== Protein content of irradiation-induced senescent human hTERT RPE-1 cells treated with control siRNA (rows 1–220 of 1320) ==

Telomerase-immortalized human retinal pigment epithelial cells (hTERT RPE-1) were pushed into senescence by ionizing radiation and then transfected with a non-targeting control siRNA. These cells were the reference for a knockdown of peroxiredoxin 6, an antioxidant enzyme with peroxidase and phospholipase A2 activities. Whole-cell lysates were analysed after SILAC labelling.

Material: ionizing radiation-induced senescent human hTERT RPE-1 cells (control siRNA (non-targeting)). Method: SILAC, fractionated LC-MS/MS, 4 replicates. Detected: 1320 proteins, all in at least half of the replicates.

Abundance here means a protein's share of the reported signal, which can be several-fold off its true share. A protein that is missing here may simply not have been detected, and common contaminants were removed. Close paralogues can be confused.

1. VIM – Vimentin [P08670]: 11%
2. ACTB – Actin, cytoplasmic 1 [P60709]: 7.8%
3. GAPDH – Glyceraldehyde-3-phosphate dehydrogenase [P04406]: 5.6%
4. MYH9 – Myosin-9 [P35579]: 3.1%
5. PKM – Pyruvate kinase PKM [P14618]: 2.6%
6. FLNA – Filamin-A [P21333]: 2.5%
7. ANXA2/ANXA2P2 – Annexin A2 [P07355]: 2.2%
8. KRT18 – Keratin, type I cytoskeletal 18 [P05783]: 1.7%
9. ENO1 – Alpha-enolase [P06733]: 1.6%
10. KRT8 – Keratin, type II cytoskeletal 8 [P05787]: 1.4%
11. EEF1A1P5/EEF1A1/EEF1A2 – Putative elongation factor 1-alpha-like 3 [Q5VTE0]: 1.4%
12. TPI1 – Triosephosphate isomerase [P60174]: 1.4%
13. ALDOA – Fructose-bisphosphate aldolase A [P04075]: 1.3%
14. TUBA1B – Tubulin alpha-1B chain [P68363]: 1.2%
15. FN1 – Fibronectin [P02751]: 1.1%
16. LMNA – Prelamin-A/C [P02545]: 1%
17. VCL – Vinculin [P18206]: 0.96%
18. LDHA – L-lactate dehydrogenase A chain [P00338]: 0.94%
19. HSP90AA1 – Heat shock protein HSP 90-alpha [P07900]: 0.9%
20. ACTN4 – Alpha-actinin-4 [O43707]: 0.84%
21. HSP90B1 – Endoplasmin [P14625]: 0.84%
22. P4HB – Protein disulfide-isomerase [P07237]: 0.74%
23. LGALS1 – Galectin-1 [P09382]: 0.71%
24. HSPA8 – Heat shock cognate 71 kDa protein [P11142]: 0.7%
25. ANXA5 – Annexin A5 [P08758]: 0.67%
26. HSPA5 – Endoplasmic reticulum chaperone BiP [P11021]: 0.66%
27. CFL1 – Cofilin-1 [P23528]: 0.65%
28. TUBB – Tubulin beta chain [P07437]: 0.65%
29. ANXA1 – Annexin A1 [P04083]: 0.63%
30. TPM1 – Tropomyosin alpha-1 chain [P09493]: 0.6%
31. UCHL1 – Ubiquitin carboxyl-terminal hydrolase isozyme L1 [P09936]: 0.59%
32. EEF2 – Elongation factor 2 [P13639]: 0.55%
33. THBS1 – Thrombospondin-1 [P07996]: 0.54%
34. PRDX1 – Peroxiredoxin-1 [Q06830]: 0.53%
35. LDHB – L-lactate dehydrogenase B chain [P07195]: 0.52%
36. PFN1 – Profilin-1 [P07737]: 0.5%
37. MYL6 – Myosin light polypeptide 6 [P60660]: 0.5%
38. PPIA – Peptidyl-prolyl cis-trans isomerase A [P62937]: 0.49%
39. FLNC – Filamin-C [Q14315]: 0.49%
40. CALR – Calreticulin [P27797]: 0.48%
41. TGM2 – Protein-glutamine gamma-glutamyltransferase 2 [P21980]: 0.47%
42. CALM3/CALM2/CALM1 – Calmodulin-3 [P0DP25]: 0.44%
43. MSN – Moesin [P26038]: 0.4%
44. PDIA3 – Protein disulfide-isomerase A3 [P30101]: 0.4%
45. CKAP4 – Cytoskeleton-associated protein 4 [Q07065]: 0.4%
46. CLTC – Clathrin heavy chain 1 [Q00610]: 0.39%
47. ANXA6 – Annexin A6 [P08133]: 0.39%
48. PGAM1 – Phosphoglycerate mutase 1 [P18669]: 0.36%
49. TAGLN – Transgelin [Q01995]: 0.35%
50. NME2 – Nucleoside diphosphate kinase B [P22392]: 0.33%
51. ACTN1 – Alpha-actinin-1 [P12814]: 0.33%
52. PRDX6 – Peroxiredoxin-6 [P30041]: 0.32%
53. TPM4 – Tropomyosin alpha-4 chain [P67936]: 0.31%
54. AHNAK – Neuroblast differentiation-associated protein AHNAK [Q09666]: 0.31%
55. TPM3 – Tropomyosin alpha-3 chain [P06753]: 0.3%
56. PPIB – Peptidyl-prolyl cis-trans isomerase B [P23284]: 0.28%
57. CTSD – Cathepsin D [P07339]: 0.28%
58. PGK1 – Phosphoglycerate kinase 1 [P00558]: 0.27%
59. EEF1G – Elongation factor 1-gamma [P26641]: 0.27%
60. GSTP1 – Glutathione S-transferase P [P09211]: 0.27%
61. TAGLN2 – Transgelin-2 [P37802]: 0.27%
62. HSP90AB1 – Heat shock protein HSP 90-beta [P08238]: 0.27%
63. PSAP – Prosaposin [P07602]: 0.26%
64. TKT – Transketolase [P29401]: 0.26%
65. YWHAZ – 14-3-3 protein zeta/delta [P63104]: 0.25%
66. HSPB1 – Heat shock protein beta-1 [P04792]: 0.25%
67. FLNB – Filamin-B [O75369]: 0.25%
68. TUBB4B – Tubulin beta-4B chain [P68371]: 0.25%
69. HNRNPA2B1 – Heterogeneous nuclear ribonucleoproteins A2/B1 [P22626]: 0.25%
70. VCP – Transitional endoplasmic reticulum ATPase [P55072]: 0.24%
71. CAP1 – Adenylyl cyclase-associated protein 1 [Q01518]: 0.23%
72. MYL12A/MYL12B – Myosin regulatory light chain 12A [P19105]: 0.23%
73. ATP5F1A – ATP synthase F(1) complex subunit alpha, mitochondrial [P25705]: 0.23%
74. TLN1 – Talin-1 [Q9Y490]: 0.21%
75. UBA52 – Ubiquitin-ribosomal protein eL40 fusion protein [P62987]: 0.2%
76. NPM1 – Nucleophosmin [P06748]: 0.2%
77. WDR1 – WD repeat-containing protein 1 [O75083]: 0.2%
78. DPYSL2 – Dihydropyrimidinase-related protein 2 [Q16555]: 0.2%
79. SERPINH1 – Serpin H1 [P50454]: 0.19%
80. HSPD1 – 60 kDa heat shock protein, mitochondrial [P10809]: 0.19%
81. RRBP1 – Ribosome-binding protein 1 [Q9P2E9]: 0.19%
82. PLEC – Plectin [Q15149]: 0.19%
83. YWHAE – 14-3-3 protein epsilon [P62258]: 0.19%
84. MYOF – Myoferlin [Q9NZM1]: 0.19%
85. CALD1 – Caldesmon [Q05682]: 0.19%
86. IRAG2 – Inositol 1,4,5-triphosphate receptor associated 2 [Q12912]: 0.19%
87. CLIC1 – Chloride intracellular channel protein 1 [O00299]: 0.18%
88. H4C1 – Histone H4 [P62805]: 0.18%
89. RTN4 – Reticulon-4 [Q9NQC3]: 0.18%
90. H2BC13/H2BC14/H2BC15/… – Histone H2B type 1-L [Q99880]: 0.17%
91. H2AC14/H2AC12/H2AJ/… – Histone H2A type 1-J [Q99878]: 0.17%
92. IQGAP1 – Ras GTPase-activating-like protein IQGAP1 [P46940]: 0.17%
93. RACK1 – Small ribosomal subunit protein RACK1 [P63244]: 0.17%
94. FSCN1 – Fascin [Q16658]: 0.16%
95. VDAC2 – Non-selective voltage-gated ion channel VDAC2 [P45880]: 0.16%
96. G6PD – Glucose-6-phosphate 1-dehydrogenase [P11413]: 0.16%
97. ATP5F1B – ATP synthase F(1) complex subunit beta, mitochondrial [P06576]: 0.16%
98. RPS3 – Small ribosomal subunit protein uS3 [P23396]: 0.16%
99. SPTAN1 – Spectrin alpha chain, non-erythrocytic 1 [Q13813]: 0.16%
100. NCL – Nucleolin [P19338]: 0.16%
101. MVP – Major vault protein [Q14764]: 0.16%
102. S100A11 – Protein S100-A11 [P31949]: 0.15%
103. SLC25A6 – ADP/ATP translocase 3 [P12236]: 0.15%
104. EEF1D – Elongation factor 1-delta [P29692]: 0.15%
105. UBA1 – Ubiquitin-like modifier-activating enzyme 1 [P22314]: 0.15%
106. H3C15/H3-4/H3-3A/… – Histone H3.2 [Q71DI3]: 0.14%
107. RPLP2 – Large ribosomal subunit protein P2 [P05387]: 0.14%
108. RPS2 – Small ribosomal subunit protein uS5 [P15880]: 0.14%
109. GANAB – Neutral alpha-glucosidase AB [Q14697]: 0.14%
110. RPLP0/RPLP0P6 – Large ribosomal subunit protein uL10 [P05388]: 0.14%
111. DYNC1H1 – Cytoplasmic dynein 1 heavy chain 1 [Q14204]: 0.13%
112. MDH2 – Malate dehydrogenase, mitochondrial [P40926]: 0.13%
113. PEBP1 – Phosphatidylethanolamine-binding protein 1 [P30086]: 0.13%
114. HNRNPK – Heterogeneous nuclear ribonucleoprotein K [P61978]: 0.13%
115. TXN – Thioredoxin [P10599]: 0.13%
116. VDAC1 – Non-selective voltage-gated ion channel VDAC1 [P21796]: 0.13%
117. GSTO1 – Glutathione S-transferase omega-1 [P78417]: 0.13%
118. HNRNPA1/HNRNPA1L2 – Heterogeneous nuclear ribonucleoprotein A1 [P09651]: 0.12%
119. RPSA – Small ribosomal subunit protein uS2 [P08865]: 0.12%
120. EIF5A/EIF5AL1 – Eukaryotic translation initiation factor 5A-1 [P63241]: 0.12%
121. ZYX – Zyxin [Q15942]: 0.12%
122. ITGB1 – Integrin beta-1 [P05556]: 0.12%
123. CNN2 – Calponin-2 [Q99439]: 0.12%
124. RPS4X – Small ribosomal subunit protein eS4, X isoform [P62701]: 0.12%
125. EIF4A1 – Eukaryotic initiation factor 4A-I [P60842]: 0.12%
126. RPS18 – Small ribosomal subunit protein uS13 [P62269]: 0.11%
127. SND1 – Staphylococcal nuclease domain-containing protein 1 [Q7KZF4]: 0.11%
128. TXNDC5 – Thioredoxin domain-containing protein 5 [Q8NBS9]: 0.11%
129. GDI2 – Rab GDP dissociation inhibitor beta [P50395]: 0.11%
130. EEF1B2 – Elongation factor 1-beta [P24534]: 0.11%
131. PDLIM5 – PDZ and LIM domain protein 5 [Q96HC4]: 0.11%
132. PLOD2 – Procollagen-lysine,2-oxoglutarate 5-dioxygenase 2 [O00469]: 0.11%
133. DDAH1 – N(G),N(G)-dimethylarginine dimethylaminohydrolase 1 [O94760]: 0.11%
134. PDIA6 – Protein disulfide-isomerase A6 [Q15084]: 0.11%
135. RAN – GTP-binding nuclear protein Ran [P62826]: 0.11%
136. CLIC4 – Chloride intracellular channel protein 4 [Q9Y696]: 0.1%
137. PLS3 – Plastin-3 [P13797]: 0.1%
138. MIF – Macrophage migration inhibitory factor [P14174]: 0.1%
139. PARK7 – Parkinson disease protein 7 [Q99497]: 0.1%
140. DSTN – Destrin [P60981]: 0.1%
141. PDLIM1 – PDZ and LIM domain protein 1 [O00151]: 0.098%
142. RPS12 – Small ribosomal subunit protein eS12 [P25398]: 0.098%
143. RPS13 – Small ribosomal subunit protein uS15 [P62277]: 0.098%
144. CD44 – CD44 antigen [P16070]: 0.097%
145. SPTBN1 – Spectrin beta chain, non-erythrocytic 1 [Q01082]: 0.096%
146. HINT1 – Adenosine 5'-monophosphoramidase HINT1 [P49773]: 0.096%
147. RPL7A – Large ribosomal subunit protein eL8 [P62424]: 0.095%
148. RPS9 – Small ribosomal subunit protein uS4 [P46781]: 0.093%
149. CSTB – Cystatin-B [P04080]: 0.092%
150. RPL6 – Large ribosomal subunit protein eL6 [Q02878]: 0.091%
151. CANX – Calnexin [P27824]: 0.09%
152. RPS8 – Small ribosomal subunit protein eS8 [P62241]: 0.09%
153. YARS1 – Tyrosine--tRNA ligase, cytoplasmic [P54577]: 0.09%
154. RPS19 – Small ribosomal subunit protein eS19 [P39019]: 0.089%
155. RPS15A – Small ribosomal subunit protein uS8 [P62244]: 0.088%
156. S100A6 – Protein S100-A6 [P06703]: 0.087%
157. RNH1 – Ribonuclease inhibitor [P13489]: 0.087%
158. RPL3 – Large ribosomal subunit protein uL3 [P39023]: 0.087%
159. PRDX2 – Peroxiredoxin-2 [P32119]: 0.086%
160. CCT8 – T-complex protein 1 subunit theta [P50990]: 0.085%
161. TXNRD1 – Thioredoxin reductase 1, cytoplasmic [Q16881]: 0.085%
162. RPS11 – Small ribosomal subunit protein uS17 [P62280]: 0.085%
163. RAC1/RAC3/RAC2 – Ras-related C3 botulinum toxin substrate 1 [P63000]: 0.084%
164. CSRP1 – Cysteine and glycine-rich protein 1 [P21291]: 0.084%
165. NQO1 – NAD(P)H dehydrogenase [quinone] 1 [P15559]: 0.083%
166. RPL12 – Large ribosomal subunit protein uL11 [P30050]: 0.083%
167. GPI – Glucose-6-phosphate isomerase [P06744]: 0.082%
168. TALDO1 – Transaldolase [P37837]: 0.081%
169. ARF4 – ADP-ribosylation factor 4 [P18085]: 0.081%
170. EZR – Ezrin [P15311]: 0.079%
171. YWHAQ – 14-3-3 protein theta [P27348]: 0.079%
172. CAPN2 – Calpain-2 catalytic subunit [P17655]: 0.079%
173. ARHGDIA – Rho GDP-dissociation inhibitor 1 [P52565]: 0.078%
174. CD59 – CD59 glycoprotein [P13987]: 0.074%
175. RPN1 – Dolichyl-diphosphooligosaccharide--protein glycosyltransferase subunit 1 [P04843]: 0.074%
176. CTSB – Cathepsin B [P07858]: 0.073%
177. COPA – Coatomer subunit alpha [P53621]: 0.073%
178. NANS – N-acetylneuraminate-9-phosphate synthase [Q9NR45]: 0.071%
179. RPS16 – Small ribosomal subunit protein uS9 [P62249]: 0.071%
180. HNRNPU – Heterogeneous nuclear ribonucleoprotein U [Q00839]: 0.071%
181. PGD – 6-phosphogluconate dehydrogenase, decarboxylating [P52209]: 0.07%
182. ACTR3 – Actin-related protein 3 [P61158]: 0.069%
183. MYH10 – Myosin-10 [P35580]: 0.069%
184. ARPC2 – Actin-related protein 2/3 complex subunit 2 [O15144]: 0.068%
185. DBN1 – Drebrin [Q16643]: 0.068%
186. CACNA2D1 – Voltage-dependent calcium channel subunit alpha-2/delta-1 [P54289]: 0.067%
187. RPL4 – Large ribosomal subunit protein uL4 [P36578]: 0.067%
188. HSPA1B/HSPA1A – Heat shock 70 kDa protein 1B [P0DMV9]: 0.067%
189. CTTN – Src substrate cortactin [Q14247]: 0.067%
190. COTL1 – Coactosin-like protein [Q14019]: 0.066%
191. TPM2 – Tropomyosin beta chain [P07951]: 0.066%
192. HSPA9 – Stress-70 protein, mitochondrial [P38646]: 0.065%
193. PHB1 – Prohibitin 1 [P35232]: 0.065%
194. CALU – Calumenin [O43852]: 0.065%
195. MAP4 – Microtubule-associated protein 4 [P27816]: 0.065%
196. RPL8 – Large ribosomal subunit protein uL2 [P62917]: 0.065%
197. S100A13 – Protein S100-A13 [Q99584]: 0.064%
198. HDAC9 – Histone deacetylase 9 [Q9UKV0]: 0.064%
199. HNRNPD – Heterogeneous nuclear ribonucleoprotein D0 [Q14103]: 0.064%
200. AHCY – Adenosylhomocysteinase [P23526]: 0.063%
201. RPL13 – Large ribosomal subunit protein eL13 [P26373]: 0.062%
202. RPS3A – Small ribosomal subunit protein eS1 [P61247]: 0.062%
203. NT5E – 5'-nucleotidase [P21589]: 0.062%
204. HNRNPC – Heterogeneous nuclear ribonucleoproteins C1/C2 [P07910]: 0.061%
205. RPL5 – Large ribosomal subunit protein uL18 [P46777]: 0.061%
206. CCT3 – T-complex protein 1 subunit gamma [P49368]: 0.061%
207. ACLY – ATP-citrate synthase [P53396]: 0.06%
208. RPL27 – Large ribosomal subunit protein eL27 [P61353]: 0.06%
209. NAP1L1 – Nucleosome assembly protein 1-like 1 [P55209]: 0.06%
210. RAB1A – Ras-related protein Rab-1A [P62820]: 0.059%
211. PLIN3 – Perilipin-3 [O60664]: 0.059%
212. RHOC – Rho-related GTP-binding protein RhoC [P08134]: 0.058%
213. PSME1 – Proteasome activator complex subunit 1 [Q06323]: 0.058%
214. ARPC4 – Actin-related protein 2/3 complex subunit 4 [P59998]: 0.058%
215. MYH14 – Myosin-14 [Q7Z406]: 0.057%
216. CCT2 – T-complex protein 1 subunit beta [P78371]: 0.057%
217. CORO1C – Coronin-1C [Q9ULV4]: 0.057%
218. RPL18A – Large ribosomal subunit protein eL20 [Q02543]: 0.056%
219. PYGB – Glycogen phosphorylase, brain form [P11216]: 0.055%
220. YWHAG – 14-3-3 protein gamma [P61981]: 0.055%

Alongside cytoskeletal and glycolytic proteins, the top of the list includes secreted matrix proteins such as fibronectin and thrombospondin-1 and ER folding factors like endoplasmin, BiP and protein disulfide-isomerase, reflecting the strong secretory activity of senescent cells.